Oryza sativa Exocyst complex component Sec8 (P0406D01.114) [A0A0P0XE61]

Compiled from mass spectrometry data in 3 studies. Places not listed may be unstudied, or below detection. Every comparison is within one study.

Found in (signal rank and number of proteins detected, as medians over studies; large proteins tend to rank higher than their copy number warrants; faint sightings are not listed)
- leaf; rank 2200 of 7700 (2 studies, 1800 to 2700)
- seed; rank 2200 of 6000 (1 study)

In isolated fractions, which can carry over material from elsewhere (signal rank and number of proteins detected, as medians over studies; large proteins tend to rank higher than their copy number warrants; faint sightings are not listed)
- leaf sheath, plasma membrane; rank 140 of 1900 (1 study)
- leaf, plasma membrane; rank 290 of 2000 (1 study)
- etiolated seedling, plasma membrane; rank 280 of 1500 (1 study)